Title: Cytochrome P450 (Cyp2d22), Mus musculus

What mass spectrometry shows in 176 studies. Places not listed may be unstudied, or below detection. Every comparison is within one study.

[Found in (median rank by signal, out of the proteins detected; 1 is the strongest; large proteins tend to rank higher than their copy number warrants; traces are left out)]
* skeletal muscle endothelial cells [no. 130 of 810 (1 study)]
* hepatocytes [no. 530 of 6600 (3 studies, 280 to 930)]
* lung endothelial cells [no. 230 of 900 (1 study)]
* liver endothelial cells [no. 530 of 4100 (1 study)]
* liver [no. 590 of 4800 (48 studies, middle half 510 to 840)]
* heart endothelial cells [no. 270 of 820 (1 study)]
* brain endothelial cells [no. 730 of 3100 (7 studies, 210 to 1300)]
* astrocytes [no. 1000 of 6200 (1 study)]
* forebrain [no. 1200 of 7600 (1 study)]
* mixed forebrain culture [no. 950 of 3300 (1 study)]
* glomerular endothelial cells [no. 1100 of 4000 (1 study)]
* gonadal adipose tissue [no. 1500 of 6400 (1 study)]
* dentate gyrus [no. 1400 of 4700 (1 study)]
* small intestine [no. 1500 of 5200 (1 study)]
* brown adipose tissue [no. 1200 of 3300 (3 studies, 1000 to 2900)]
* glomeruli [no. 2200 of 9700 (1 study)]
* retina [no. 1400 of 3800 (6 studies, 630 to 2600)]
* thoracic aorta [no. 2100 of 7900 (1 study)]
* liver sinusoidal endothelial cells [no. 2000 of 6500 (1 study)]
* superior mesenteric artery [no. 1300 of 2400 (1 study)]
* subcutaneous white adipose tissue [no. 2000 of 6100 (1 study)]
* hypothalamus [no. 2000 of 6200 (4 studies, 1700 to 2400)]
* large intestine [no. 2200 of 7300 (1 study)]
* lung fibroblasts [no. 2300 of 7100 (1 study)]
* hippocampus [no. 2300 of 6600 (13 studies, middle half 2100 to 2700)]
* adipose tissue [no. 2300 of 6500 (1 study)]
* lung [no. 2200 of 6000 (10 studies, middle half 1500 to 2700)]
* kidney glomerulus [no. 2600 of 8800 (1 study)]
* circle of Willis [no. 1800 of 4000 (1 study)]
* cerebral microvessels [no. 1400 of 2300 (1 study)]
* stomach [no. 2500 of 7700 (3 studies, 2200 to 5600)]
* podocytes [no. 1700 of 3500 (1 study)]
* right atrium [no. 2100 of 5500 (1 study)]
* cortex [no. 2300 of 5400 (2 studies, 1900 to 2700)]
* left atrium [no. 2300 of 5500 (1 study)]
* peritoneal mast cells [no. 2100 of 4700 (1 study)]
* cerebellum [no. 1900 of 3600 (5 studies, 1600 to 2500)]
* aorta [no. 2200 of 4600 (2 studies, 1700 to 2700)]
* cerebral cortex [no. 2800 of 7000 (5 studies, 2600 to 3300)]
* glomerulus [no. 2400 of 5300 (2 studies, 2000 to 2800)]
* thalamus [no. 3200 of 8800 (1 study)]
* proximal colon [no. 2600 of 5900 (1 study)]
* distal colon [no. 2600 of 6000 (1 study)]
* kidney tubules [no. 2800 of 6100 (2 studies, 2300 to 3300)]
* kidney [no. 2900 of 6700 (8 studies, middle half 1900 to 3500)]
* olfactory bulb [no. 2200 of 3600 (1 study)]
* heart infarct border zone [no. 2000 of 2900 (1 study)]
* gonadal white adipocytes [no. 3200 of 7600 (1 study)]
* spleen [no. 3200 of 7600 (2 studies)]
* prefrontal cortex [no. 2900 of 6300 (2 studies, 2100 to 3800)]
* brain [no. 2900 of 6000 (16 studies, middle half 2500 to 3100)]
* heart [no. 2800 of 5500 (9 studies, middle half 2500 to 3500)]
* nucleus accumbens [no. 2800 of 5400 (1 study)]
* soleus muscle [no. 2800 of 5100 (2 studies, 2600 to 2900)]
* heart left ventricle [no. 2800 of 5100 (1 study)]
* right ventricle [no. 2800 of 4900 (1 study)]
* quadriceps muscle [no. 2700 of 4700 (2 studies, 2100 to 3300)]
* alveolar type 2 cells [no. 2500 of 3700 (1 study)]
* colon [no. 3300 of 6100 (2 studies, 2600 to 4000)]
* ileum [no. 3300 of 6100 (1 study)]
* left ventricle [no. 3000 of 4800 (1 study)]
* skeletal muscle [no. 3000 of 4600 (1 study)]
* intestine [no. 4000 of 8000 (1 study)]
* testis [no. 3800 of 7200 (3 studies, 1900 to 7100)]
* striatum [no. 3600 of 6200 (2 studies, 3200 to 4000)]
* intestinal epithelial cells [no. 3900 of 7300 (1 study)]
* cardiomyocytes [no. 3400 of 5500 (1 study)]
* pancreas [no. 4400 of 7900 (1 study)]

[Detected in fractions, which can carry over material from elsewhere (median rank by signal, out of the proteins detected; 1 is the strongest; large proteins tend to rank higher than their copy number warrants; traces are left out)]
* liver, nuclear extract [no. 400 of 6500 (1 study)]
* primary hepatocytes, insoluble fraction [no. 360 of 2200 (1 study)]
* adipocytes, extracellular vesicles [no. 400 of 1800 (1 study)]
* brain microvessels, microvascular fragments [no. 920 of 9100 (1 study)]
* intestine, integral membranes [no. 510 of 1900 (1 study)]
* liver, post-nuclear supernatant [no. 1000 of 3800 (1 study)]
* lung, nuclear extract [no. 1800 of 7400 (1 study)]
* small intestinal epithelial cells, membranes [no. 1700 of 6400 (1 study)]
* cerebral cortex, synaptoneurosomes [no. 2200 of 8600 (1 study)]

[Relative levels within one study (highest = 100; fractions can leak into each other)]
* right atrium 100, left atrium 85, left ventricle 5, right ventricle 3
* glomerular endothelial cells 100, podocytes 54, mesangial cells 13
* liver 100, brain 12, kidney 7
* liver 100, brain 17, kidney 15
* liver 100, lung 40, gonadal adipose tissue 24, brain 20, down to bone marrow 6

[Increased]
* tibial bone marrow of adult male C57BL/6JCrl mice; adenine-induced chronic kidney disease vs control diet, both vehicle-treated: 1.6× (n=5)
* brain of C57BL/6J mice; 4 weeks vs 1 week of age: 6.5× (n=9)
* brown adipose tissue of adult mice; germline Ucp1 knockout vs wild type: 1.4× (n=8)
* hearts of mice; AAV wild-type Rbm20 vs PBS, in wild-type mice: 1.6× (n=4)
* hearts of mice; Rbm20-R636Q homozygous (DCM) vs wild type, both given PBS: 1.4× (n=4)
* kidney of C57BL/6J mice; 4 weeks vs 1 week of age: 2.5× (n=10)
* quiescent primary lung fibroblasts from mice, grown to confluence in culture; 32 °C vs 37 °C, both in 350 mOsm/l medium: 2.3× (n=2)
* mouse MIN6 pancreatic beta-cells; Tmed6 knockdown vs control: 2× (n=4)
* pancreatic islets of female mice; beta-cell Vps41 knockout vs floxed control: 2.4× (n=3)
* quadriceps muscle of young mice; voluntary wheel running vs sedentary, female mice at ZT16: 1.8× (n=3)
* spleen of C57BL/6J mice; 4 weeks vs 1 week of age: 2.4× (n=10)
* white adipose tissue of mice; 5% protein vs 20% protein diet, both high-carbohydrate, wild type: 1.8× (n=4)

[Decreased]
* adipocyte-derived extracellular vesicles from epididymal white adipose tissue of male C57BL/6J mice, isolated by ultracentrifugation; obese vs lean mice, ultracentrifugation-isolated AdEVs: 2.9× (n=4)
* adipocyte-derived extracellular vesicles from epididymal white adipose tissue of male C57BL/6J mice, isolated by size-exclusion chromatography; obese vs lean mice, SEC-isolated AdEVs: 2.7× (n=4)
* interscapular brown adipose tissue of mice; high-fat diet vs normal chow diet: 1.4× (n=4)
* medium conditioned for 24 h by gonadal white adipose tissue adipocytes from high-fat-diet-fed mice; medium from Atg7 knockout adipocytes vs medium from wild type adipocytes, both on high-fat diet: 1.7× (n=4)
* intestinal epithelial cells isolated from the colon of mice; wild-type Citrobacter rodentium infection vs uninfected: 2.8× (n=2)
* mitochondria-enriched fractions from early-passage intestinal organoids of C57BL/6 mice; Keap1 knockdown vs wild type: 4.7× (n=3)
* livers of adult female mice after 24 h fasting; hepatocyte Tsc1 knockout with RagA GTP vs wild type: 1.7× (n=4)
* lung tissue of mice; bleomycin-induced fibrosis at day 28 vs healthy day 0: 1.7× (n=4)
* lung tissue of mice; bleomycin vs saline, in Vcan heterozygous mice: 2× (n=3)
* quiescent primary lung fibroblasts from mice, grown to confluence in culture; 450 mOsm/l medium vs 350 mOsm/l control, both at 37 °C: 1.5× (n=2)
* allograft tumors of mouse melanoma cells grown in C57BL/6 mice; Ndufs4 knockout vs non-targeting control: 1.6× (n=4)
* retina of Oat mutant mouse line; Oat knockout vs heterozygous: 1.8× (n=4)

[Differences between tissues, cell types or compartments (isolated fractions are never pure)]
* Mus musculus; brain capillary fraction vs whole brain lysate: 16× higher (n=4)
* Mus musculus; isolated brain endothelial cells vs full brain tissue: 6.9× higher (n=4)
* Mus musculus; kidney vs brain: 1.7× lower (n=2)
* Mus musculus nuclear extract; kidney vs liver, ZT4: 16× lower (n=3)
* Mus musculus nuclear extract; kidney vs liver, ZT7: 17× lower (n=3)
* Mus musculus nuclear extract; kidney vs liver, ZT10: 11× lower (n=3)
* heart tissue of mice; left atrium vs left ventricle: 13× higher (n=3)
* Mus musculus; liver vs brain: 8.4× higher (n=2)
* Mus musculus; liver vs brain: 5.9× higher (n=2)
* Mus musculus membranes; lung vs liver: 1.7× lower (n=3)
* Mus musculus nuclear extract; lung vs liver, ZT7: 5.3× lower (n=3)
* Mus musculus nuclear extract; lung vs liver, ZT10: 5.6× lower (n=3)
* Mus musculus; mesangial cells vs endothelial cells: 7.8× lower (n=5)
* Mus musculus; sorted mast cells vs total peritoneal exudate cells: 11× higher (n=6)
* Mus musculus; podocytes vs endothelial cells: 1.8× lower (n=5)
* heart tissue of mice; right atrium vs right ventricle: 29× higher (n=3)